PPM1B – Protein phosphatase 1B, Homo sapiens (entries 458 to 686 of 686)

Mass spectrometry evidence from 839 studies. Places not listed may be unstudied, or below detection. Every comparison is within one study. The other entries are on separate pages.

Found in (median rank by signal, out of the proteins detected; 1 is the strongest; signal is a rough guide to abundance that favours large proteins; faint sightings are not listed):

LM2 cells  #3700 of 7400 (1 study)
pericytes (Homo sapiens with Severe acute respiratory syndrome coronavirus 2)  #3500 of 6500 (1 study)
Huh7 xenograft tumor (Homo sapiens with Mus musculus)  #2900 of 4400 (1 study)
HFFF-TERT fibroblasts  #3600 of 6900 (2 studies, 3100 to 4000)
HaCaT cells  #3600 of 7100 (4 studies, 870 to 4400)
T47D cells  #3100 of 5200 (4 studies, 570 to 3800)
143B cells  #2900 of 4500 (1 study)
perirhinal cortex  #3000 of 4900 (1 study)
synovial fibroblasts  #3300 of 6000 (1 study)
HFFF-TERT fibroblasts (Homo sapiens with Vaccinia virus)  #3600 of 6900 (2 studies, 3100 to 4100)
bone marrow mesenchymal stromal cells  #3300 of 5800 (1 study)
HPAF-II cells  #3000 of 4900 (1 study)
EA.hy926 cells  #3900 of 7900 (2 studies, 3600 to 4100)
T-REx-293 cells  #3700 of 7100 (2 studies, 2600 to 4800)
RPMI-8226 cells  #3400 of 6200 (2 studies, 3300 to 3600)
SD-1 cells  #3300 of 5700 (1 study)
pericytes (Homo sapiens with Human immunodeficiency virus 1 with Severe acute respiratory syndrome coronavirus 2)  #3500 of 6500 (1 study)
HSMM-C3 cells  #2800 of 4100 (1 study)
oral squamous cell carcinoma  #3000 of 4600 (1 study)
A549 cells (Homo sapiens with Human adenovirus C serotype 5)  #3300 of 5600 (1 study)
aortic endothelial cells  #4100 of 8600 (1 study)
lung endothelial cells  #4100 of 8500 (1 study)
HaCaT cells (Homo sapiens with Human alphaherpesvirus 1)  #3400 of 5800 (1 study)
NIH:OVCAR-3 cells  #3100 of 4900 (1 study)
adrenal gland  #3700 of 6900 (2 studies, 3300 to 4100)
HPNE cells  #3100 of 4900 (1 study)
SK-N-BE(2) cells (Homo sapiens with Human alphaherpesvirus 3)  #3300 of 5600 (1 study)
A431 cells  #4000 of 7900 (1 study)
endothelial colony forming cells  #4100 of 8300 (1 study)
U-87 MG cells  #3800 of 7400 (3 studies, 1600 to 5400)
NCI-H292 cells  #3400 of 6000 (1 study)
WM239A cells  #3800 of 7200 (1 study)
bronchial epithelial cells (Homo sapiens with Severe acute respiratory syndrome coronavirus 2)  #3300 of 5400 (1 study)
brain endothelial cells  #4200 of 8500 (1 study)
CD4+ CAR-T cells  #3200 of 5100 (1 study)
Ewing sarcoma cells  #3900 of 7300 (1 study)
HEK293A cells  #3000 of 4400 (1 study)
liver endothelial cells  #4200 of 8400 (1 study)
enteroids  #3600 of 6300 (1 study)
HFFF-TERT fibroblasts (Homo sapiens with Human betaherpesvirus 5)  #3800 of 7000 (2 studies, 3100 to 4500)
H460 cells  #3700 of 6500 (1 study)
gastric cancer cell lines  #3900 of 7500 (1 study)
dermal fibroblasts  #3500 of 5800 (5 studies, 2600 to 4000)
SK-MEL-147 cells  #4100 of 8000 (1 study)
MFM223 and MDA-MB-231 cells  #3800 of 6900 (1 study)
kidney endothelial cells  #4200 of 8500 (1 study)
HT-1080 cells  #4200 of 8500 (2 studies, 4000 to 4400)
Flp-In 293 cells  #4000 of 7700 (1 study)
pericytes  #3700 of 6500 (1 study)
lentoid bodies  #4300 of 8700 (1 study)
K029A cells  #3800 of 6600 (1 study)
A375R cells  #3500 of 5600 (1 study)
SK-MEL-2 cells  #4200 of 8000 (1 study)
A375 cells  #3700 of 6100 (9 studies, middle half 3100 to 4000)
cardiac endothelial cells  #4300 of 8400 (1 study)
MEG-01 cells  #4000 of 7300 (2 studies, 3300 to 4800)
HFFF-TERT fibroblasts (Homo sapiens with human cytomegalovirus)  #3600 of 5800 (1 study)
colon organoids  #4100 of 7500 (1 study)
transplanted colon organoids  #3900 of 6700 (1 study)
bronchial epithelial cells  #3500 of 5500 (1 study)
MDA-MB-231-LM2 cells  #3600 of 5600 (1 study)
Burkitt lymphoma tumor  #3300 of 4900 (1 study)
EBC-1 cells  #4000 of 7100 (1 study)
Ewing sarcoma xenograft tumors (Homo sapiens with Mus musculus)  #3600 of 5600 (1 study)
MCF7 and T47D cells  #4100 of 7400 (1 study)
blood outgrowth endothelial cells  #4400 of 8300 (1 study)
LP-1 cells  #4400 of 8100 (1 study)
HEK293 Flp-In cells  #4400 of 8400 (1 study)
exocrine pancreas parenchyma  #3700 of 5900 (1 study)
GSC456 glioblastoma stem cells  #4000 of 7000 (1 study)
SCaBER cells  #3600 of 5400 (1 study)
KBM-7 cells  #4200 of 7500 (1 study)
A549 cells (Homo sapiens with Influenza B virus)  #3500 of 5300 (1 study)
HFF-1 cells (Homo sapiens with Human betaherpesvirus 5)  #3500 of 5100 (1 study)
OVSAHO cells  #3400 of 5000 (1 study)
SU.86.86 cells  #4300 of 7900 (1 study)
HEK293T cells (Homo sapiens with Severe acute respiratory syndrome coronavirus 2)  #3500 of 5200 (1 study)
pancreatic stroma  #3600 of 5300 (1 study)
iPSC-derived cardiac cells  #4000 of 6800 (1 study)
NCI-H1975 cells  #4400 of 7900 (1 study)
UM-UC-3 cells  #3500 of 5200 (1 study)
ovarian clear cell carcinoma cells  #3800 of 6100 (1 study)
OECM-1 cells  #4000 of 6700 (1 study)
OCI-AML2 cells  #3900 of 6100 (1 study)
TIG-3 cells  #4100 of 6700 (1 study)
cultured cancer cells  #4600 of 8300 (1 study)
granulosa cells  #3800 of 5700 (1 study)
Flp-In T-REx 293 cells  #4800 of 8300 (1 study)
umbilical vein endothelial cells  #4600 of 6700 (1 study)
MEL202 R625G-DEG cells  #5400 of 7900 (1 study)

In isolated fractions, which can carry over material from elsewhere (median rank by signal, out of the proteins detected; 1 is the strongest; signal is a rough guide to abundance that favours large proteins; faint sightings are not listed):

JEG-3 cells, extracellular vesicles (Homo sapiens with Zika virus)  #420 of 1600 (1 study)
bone marrow mesenchymal stromal cells, culture medium  #500 of 1900 (1 study)
JEG-3 cells, extracellular vesicles  #480 of 1600 (1 study)
stem cells from human exfoliated deciduous teeth, culture medium  #620 of 2100 (1 study)
retina, lysis buffer extract  #980 of 4400 (1 study)
HCT116 cells, nucleus  #1000 of 3500 (1 study)
naive pluripotent stem cells, chromatin  #1300 of 5600 (1 study)
fibroblasts, cytosol (Homo sapiens with Murine respirovirus)  #1400 of 5900 (1 study)
fibroblasts, cytosol  #1400 of 6100 (1 study)
K562 cells, NP-40-soluble fraction  #1500 of 5400 (1 study)
engineered vascular tissue, soluble extract  #2000 of 8100 (1 study)

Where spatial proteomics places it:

cytosol  U2OS cells, HEK293 cells, SGBS adipocytes, SGBS preadipocytes, iNeurons, iPSC-CMs, CFBE41o- cells, A549 cells

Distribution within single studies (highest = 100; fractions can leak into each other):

haematopoietic and lymphoid cancer cell lines 100, pleura cancer cell lines 64, stomach cancer cell lines 62, ovary cancer cell lines 60, down to central nervous system cancer cell lines 34
CAL-51 cells 100, MDA-MB-157 cells 69, MCF7 cells 69, BT-20 cells 69, down to T47D cells 50
induced pluripotent stem cells 100, embryoid bodies 59, foreskin fibroblasts 41
induced pluripotent stem cells 100, HT-29 cells 41, RKO cells 41
embryonic stem cells 100, embryoid bodies 87, foreskin fibroblasts 57
embryoid bodies 100, embryonic stem cells 98, foreskin fibroblasts 54
U-937 cells 100, PL-21 cells 97, NB4 cells 94, OCI-AML3 cells 93, down to OCI-AML2 cells 41
SK-MEL-3 cells 100, SH-4 cells 84, G-361 cells 81, A375 cells 76, down to RPMI-7951 cells 39
NALM-16 cells 100, NALL-1 cells 76, P30-OHKUBO cells 61, COG-LL-355h cells 58, down to Jurkat cells 12
COR-L24 cells 100, TT cells 90, SU.86.86 cells 27, KYSE-270 cells 7
embryonic stem cells 100, 2102Ep cells 86
induced pluripotent stem cells 100, iPSC-derived endothelial cells 26, HUVEC 15
adipocytes 100, white adipose tissue 60, stromal vascular fraction 45
K562 cells 100, LPS141 cells 97, MCF7 cells 86, NCI-H2030 cells 83, down to Jurkat cells 43
PANC-1 cells 100, HPAC cells 72, Panc 10.05 cells 61, MIA PaCa-2 cells 42, down to SW1990 cells 32
GAMG cells 100, U2OS cells 92, HEK293 cells 83, A549 cells 77, down to LNCaP cells 23
NCI-H23 cells culture medium 100, NCI-H1437 cells culture medium 51, NCI-H1975 cells culture medium 27
IGROV1 cells 100, SK-OV-3 cells 50, KURAMOCHI cells 49, CaOV3 cells 43, down to ES-2 cells 22
fractions of neural stem cells: cytosol 100, whole 79, nucleus 27
fractions of HEK293T cells: whole 100, microsomes 55, SEC61b-positive ER membrane vesicles 33

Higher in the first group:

human ASC/TERT1 adipose-derived mesenchymal stem cells carrying an empty vector; osteogenic induction for 14 days vs growth medium (day 0), mock control cells: 1.7-fold (n=3)
human ASC/TERT1 adipose-derived mesenchymal stem cells carrying a control shRNA vector; osteogenic induction for 14 days vs growth medium (day 0), control shRNA cells: 1.9-fold (n=3)
large extracellular vesicles isolated from blood plasma of healthy adults; 7 days storage vs immediate processing, citrate tube: 5.2-fold (n=3)
engineered cardiac microtissues from human embryonic stem cell-derived cardiomyocytes and fibroblasts; hESC-macrophage engraftment vs no macrophages, day 3: 2.2-fold (n=7)
secreted proteins in conditioned medium of cultured human cells; STM METTL3 inhibitor vs DMSO: 1.4-fold (n=4)
cultured human cells; STM METTL3 inhibitor vs DMSO: 1.3-fold (n=4)
human neocortex-derived neuroepithelial stem cell cultures; 30 days of differentiation vs undifferentiated stem cells: 1.7-fold (n=3)
human neocortex-derived neuroepithelial stem cell cultures; 90 days of differentiation vs undifferentiated stem cells: 1.7-fold (n=3)
adipocytes differentiated in culture from stromal vascular fraction cells of human subcutaneous adipose tissue; rosiglitazone vs solvent control: 1.7-fold (n=7)
FACS-sorted erythroid cells from in vitro differentiation of human CD34+ hematopoietic stem and progenitor cells; polychromatophilic stage vs late basophilic stage: 1.5-fold (n=4)
human HEK293 Flp-In T-REx cells; ATP5MG-tFT expression vs no fusion protein: quantified only in ATP5MG-tFT (n=4)
CD34-positive hematopoietic stem cells from mobilized peripheral blood of healthy donors, expanded in vitro; 14 days on 2D polystyrene vs day 0: 1.5-fold (n=4)
immature hepatocytes (day 16 of differentiation) derived from human embryonic stem cells; HNF4A DNA-binding domain deletion vs wild type, at day 16: 1.5-fold (n=4)
human induced pluripotent stem cells 201B7 vs human dermal fibroblasts HDF1388 in culture; iPSC 201B7 vs parental dermal fibroblasts: 2.5-fold (n=3)
immortalized human KM155C25 skeletal muscle satellite cells; differentiation day 3 (72 h) vs proliferating myoblasts (day -1): 1.3-fold (n=3)
immortalized human KM155C25 skeletal muscle satellite cells; differentiation day 4 (96 h) vs proliferating myoblasts (day -1): 1.6-fold (n=3)
liver tissue of hepatocellular carcinoma patients; hepatocellular carcinoma tumor vs matched adjacent non-tumor tissue: 2.2-fold (n=8)
human LNCaP cells grown in charcoal-stripped serum medium; 10 nM R1881 vs ethanol vehicle: 1.6-fold (n=3)
human MO3.13 oligodendroglial cell line; PMA (96 h) vs untreated: 1.8-fold (n=3)
human MO3.13 oligodendroglial cell line; PMA vs untreated: 1.7-fold (n=3)
extracellular vesicles secreted by human MOLM-14 acute myeloid leukemia cells; 100 nM crenolanib vs DMSO control: 1.4-fold (n=3)
extracellular vesicles secreted by human MOLM-14 acute myeloid leukemia cells; 10 nM crenolanib plus 50 nM HPI-1 vs DMSO control: 1.4-fold (n=3)
primary human myotubes differentiated in culture from skeletal muscle myoblasts in serum-free medium; IGF1 supplementation vs none, day 10 of differentiation: 1.8-fold (n=4)
primary human myotubes differentiated in culture from skeletal muscle myoblasts in serum-free medium; day 10 vs day 1 of differentiation, with IGF1: 1.9-fold (n=4)
human ReNcell neural stem cells differentiated into neurons; day 8 vs day 0 of neuronal induction, 2D culture: 1.8-fold (n=2)
human ReNcell neural stem cells differentiated into neurons; day 18 vs day 0 of neuronal induction, 2D culture: 2.1-fold (n=2)
human SKBR3 cells; 10-fold excess cysteine vs complete medium (24 h): 1.6-fold (n=3)
human SUM159 breast cancer cells; MZ1-resistant vs parental: 1.6-fold (n=4)
post-mortem middle temporal lobe grey matter from human donors; early-onset Alzheimer's disease vs age-matched cognitively unimpaired younger controls: 1.6-fold (n=11)
tissue-engineered human veins; reconditioning with whole blood vs decellularized: 1.3-fold (n=15)

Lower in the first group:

human 22Rv1 prostate cancer cells vs human RWPE-1 benign prostate epithelial cells; 22Rv1 prostate cancer cells vs benign RWPE-1 cells, both in MEM: 1.7-fold (n=3)
human A375 melanoma cells; CR-1-31-B (10 nM, 36 h) vs DMSO: 1.5-fold (n=4)
extracellular vesicles isolated from human amniotic fluid; term vs second trimester gestation: 1.9-fold (n=6)
primary B cells isolated from human peripheral blood and cultured; EBV infection (4 days) vs uninfected: 1.4-fold (n=3)
primary B cells isolated from human peripheral blood and cultured; EBV infection (7 days) vs uninfected: 1.4-fold (n=3)
primary B cells isolated from human peripheral blood and cultured; EBV infection (14 days) vs uninfected: 1.4-fold (n=3)
primary B cells isolated from human peripheral blood and cultured; EBV infection (28 days) vs uninfected: 1.5-fold (n=3)
10-week cortical organoids differentiated from human induced pluripotent stem cells vs human induced pluripotent stem cells (UCLiOO017-A-1 line); cortical organoids (IDMA medium) vs undifferentiated iPSCs: 1.8-fold (n=3)
10-week cortical organoids differentiated from human induced pluripotent stem cells vs human induced pluripotent stem cells (UCLiOO017-A-1 line); cortical organoids (BrainPhys medium) vs undifferentiated iPSCs: 2.3-fold (n=3)
embryoid bodies differentiated from human hi12 iPSCs vs human hi12 induced pluripotent stem cells; embryoid bodies vs iPSCs: 1.7-fold (n=3)
human HaCaT keratinocytes; high-irradiance blue light vs dark control: quantified only in control (n=3)
human HEK293T cells; cPDS vs untreated: 1.5-fold (n=5)
human induced pluripotent stem cells undergoing hepatogenic differentiation; day 12 of hepatogenic differentiation vs day 0 undifferentiated: 1.8-fold (n=4)
human induced pluripotent stem cells undergoing hepatogenic differentiation; day 12 of HC3X differentiation vs day 0 undifferentiated: 1.7-fold (n=4)
human HFFF-TERT fibroblasts; MG132 (from 2 h after infection) vs no MG132, in vaccinia virus infection at 12 h: 1.3-fold (n=3)
induced hepatocytes differentiated from human iPSCs in culture vs human induced pluripotent stem cells; induced hepatocytes vs iPSCs, both control: 2.3-fold (n=5)
human hiPSC-derived Ngn2-induced neurons vs human hiPSCs; Ngn2-induced neurons (18 days) vs hiPSCs: 1.7-fold (n=2)
H9 human embryonic stem cells differentiating into induced neurons by NGN2 induction; day 1 vs day 0 of neuronal differentiation: 1.5-fold (n=2)
H9 human embryonic stem cells differentiating into induced neurons by NGN2 induction; day 2 vs day 0 of neuronal differentiation: 1.8-fold (n=2)
H9 human embryonic stem cells differentiating into induced neurons by NGN2 induction; day 6 vs day 0 of neuronal differentiation: 1.5-fold (n=2)
infrarenal abdominal aorta tissue from human adults; aneurysm tissue without thrombus vs control aorta: 3.5-fold (n=5)
human iPSC-derived endothelial cells vs human induced pluripotent stem cells; iPSC-derived endothelial cells (day 21) vs undifferentiated iPSCs: 3.7-fold (n=3)
human KOLF2.1J iPSCs differentiated into neurons in culture; day 3 of neuronal differentiation vs undifferentiated iPSCs: 2.2-fold (n=5)
human KOLF2.1J iPSCs differentiated into neurons in culture; day 7 of neuronal differentiation vs undifferentiated iPSCs: 1.9-fold (n=5)
human NGN3-inducible iPSC-derived neurons (NGN3m line) differentiated in culture; day 5 vs day 0 of doxycycline-induced NGN3 differentiation: 1.8-fold (n=3)
human Ff-I01 iPSCs differentiated into hepatocyte-like cells in 2D culture; day 4 of differentiation vs day 0 iPSCs: 2.3-fold (n=2)
human Ff-I01 iPSCs differentiated into hepatocyte-like cells in 2D culture; day 7 of differentiation vs day 0 iPSCs: 4.2-fold (n=3)
human Ff-I01 iPSCs differentiated into hepatocyte-like cells in 2D culture; day 9 of differentiation vs day 0 iPSCs: 3.7-fold (n=3)
human Ff-I01 iPSCs differentiated into hepatocyte-like cells in 2D culture; day 11 of differentiation vs day 0 iPSCs: 3.8-fold (n=3); this study has 3 more such comparisons
human K562 chronic myeloid leukemia cells and their imatinib-resistant derivative ImR; imatinib-resistant ImR vs parental K562, both drug-free: 1.3-fold (n=4)
CD14+ monocytes purified from human peripheral blood and cultured 4 h in RPMI with 5% FCS; LPS (100 ng/ml, 4 h) vs unstimulated: 2.2-fold (n=5)
hSYN1::dTomato-positive cells FACS-sorted from telencephalic organoids grown from human H9 dual reporter stem cells; day 120 vs day 40 in hSYN1::dTomato+ neurons: 1.5-fold (n=3)
human PaTu-8902 pancreatic cancer cells; 5 uM brequinar (24 h) vs DMSO: 1.3-fold (n=3)
human PaTu-8902 pancreatic cancer cells; 500 nM brequinar (7 days) vs DMSO: 1.4-fold (n=3)
human pluripotent stem cells differentiating into cerebral organoids; 4 days vs 0 min of differentiation: 1.5-fold (n=4)
human pluripotent stem cells differentiating into cerebral organoids; 8 days vs 0 min of differentiation: 1.5-fold (n=4)
human U-2 OS osteosarcoma cells; CPSF6 knockdown vs non-silencing control, both at 37 °C: 1.6-fold (n=4)
human U-2 OS osteosarcoma cells; CPSF6 knockdown vs non-silencing control, both at 39 °C: 1.5-fold (n=4)

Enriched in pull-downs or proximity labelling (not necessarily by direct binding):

StcE E447D mucin pull-downs from human Capan-2 pancreatic cancer cell lysate vs human Capan-2 pancreatic cancer cell lysate; StcE E447D pull-down vs unenriched lysate: 19-fold (n=3)
human cerebrospinal fluid peptides in the flow-through of mixed-mode anion exchange glycopeptide enrichment; nanoparticle set A enrichment vs no nanoparticles: quantified only in Nanoparticle A (n=2)
human cerebrospinal fluid peptides in the flow-through of mixed-mode anion exchange glycopeptide enrichment; nanoparticle set B enrichment vs no nanoparticles: quantified only in Nanoparticle B (n=2)
co-immunoprecipitates from transfected human cells; IL-12alpha co-IP vs empty vector, both UV-irradiated: 3.9-fold (n=3)
co-immunoprecipitates from transfected human cells; IL-23alpha co-IP vs empty vector, both UV-irradiated: 3.7-fold (n=3)
Sid-bait resin pull-downs from human cultured cells; Sid bait pull-down vs resin without bait, untreated cells: 3.1-fold (n=3)
APEX2 proximity-labelling streptavidin pull-downs from human HEK293 Flp-In T-REx cells; APEX2-ULK1 vs APEX2 alone, both with non-targeting siRNA: 3.5-fold (n=3)
APEX2 proximity-labelling streptavidin pull-downs from human HEK293 Flp-In T-REx cells; APEX2-ULK1 vs APEX2 alone, both with FIP200 siRNA: 2.4-fold (n=3)
immunoprecipitates from RIPK2-knockout human HEK293T cells transfected with RIPK2 constructs; anti-FLAG pull-down of 3xFLAG-RIPK2 vs IgG control pull-down: quantified only in RIPK2-FLAG (n=4)
immunoprecipitates from RIPK2-knockout human HEK293T cells transfected with RIPK2 constructs; anti-FLAG pull-down of cytoplasmic (NES) 3xFLAG-RIPK2 vs IgG control pull-down: quantified only in NES RIPK2-FLAG (n=4)
FLAG-GFP tandem affinity purifications from human MCF10A cells; FLAG-GFP PPP2R1A pull-down vs FLAG-GFP alone: quantified only in MCF10A PPP2R1A (n=3)
FLAG-GFP tandem affinity purifications from human MDA-MB-231 cells; FLAG-GFP PPP2R1A pull-down vs FLAG-GFP alone: quantified only in MDA PPP2R1A (n=3)

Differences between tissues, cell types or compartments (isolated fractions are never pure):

Homo sapiens; embryonal carcinoma cells vs foreskin fibroblasts: quantified only in EC cells (n=3)
Homo sapiens; primary adipocytes vs stromal vascular fraction: 2.2-fold higher (n=7)
guanidine-HCl extracts of thoracic aortic aneurysm tissue from patients; anion exchange early peak vs protein extract: 7.8-fold higher (n=3)
guanidine-HCl extracts of thoracic aortic aneurysm tissue from patients; anion exchange late peak vs early peak: 4.6-fold lower (n=3)
Homo sapiens CD4+ T cells; nucleus vs cytosol, resting cells: 4.3-fold lower (n=3)
Homo sapiens CD4+ T cells; membrane/organelle fraction vs cytosol, resting cells: 3.1-fold lower (n=3)
cortical brain tissue of healthy adult humans; isolated cerebral vessels vs bulk cortical tissue: 6.8-fold lower (n=4)
Homo sapiens; embryonic stem cells vs foreskin fibroblasts: quantified only in hESCs (n=3)
Homo sapiens; fibroblasts vs iPSCs: 2.4-fold lower (n=3)
Homo sapiens; foreskin fibroblasts vs H9 embryonic stem cells: 1.8-fold lower (n=3)
Homo sapiens; foreskin fibroblasts vs HS980 embryonic stem cells: 1.8-fold lower (n=3)
Homo sapiens; HCT116 vs HCT15 cells, both with BSA vehicle: 1.6-fold lower (n=6)
Homo sapiens HEK293F cells; nuclear fraction vs cytoplasmic fraction: quantified only in cytoplasm input (n=4)
human HEK293T cells expressing cleavable epitope-tagged SEC61b; microsomes vs cell lysate: 1.8-fold lower (n=3)
Homo sapiens; HT-29 cells vs iPSCs: 2.4-fold lower (n=3)
Homo sapiens; HUVECs vs iPSCs: 5.5-fold lower (n=3)
Homo sapiens; hiPS cells vs HEK293 cells, both carrying inducible KRAB-dCas9: 2.8-fold higher (n=3)
Homo sapiens iPSC-derived cortical neurons; neurites vs somata, wild-type ZNF804A: 2.4-fold higher (n=5)
Homo sapiens; KURAMOCHI vs OVSAHO cells: 2.1-fold higher (n=6)
Homo sapiens; KURAMOCHI vs NIHOVCAR3 cells: 1.8-fold higher (n=6)
human neural stem cells; nucleus vs whole cell input: 2.6-fold lower (n=4)
human neural stem cells; nucleus vs cytosol: 3.4-fold lower (n=4)
Homo sapiens; RKO cells vs iPSCs: 2.4-fold lower (n=3)

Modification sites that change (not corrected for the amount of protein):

K391 ubiquitination (diGly remnant on lysine) (O75688): human SH-SY5Y cells; CCNF knockout vs wild type: 1.9-fold lower (n=4)
S386 phosphorylation (O75688): washed blood platelets from healthy adult volunteers; CRP-XL (10 µg/ml, 5 min) vs resting: 4.8-fold higher (n=5)
S386 phosphorylation (O75688): human RPE1 epithelial cells; DYRK1B-SFB overexpression (doxycycline, 36 h) vs DYRK1B control line: 1.3-fold lower (n=2)
S93 phosphorylation (O75688): human SU-DHL-4 cells; additional 10% serum (10 min) vs untreated: 100-fold lower (n=4)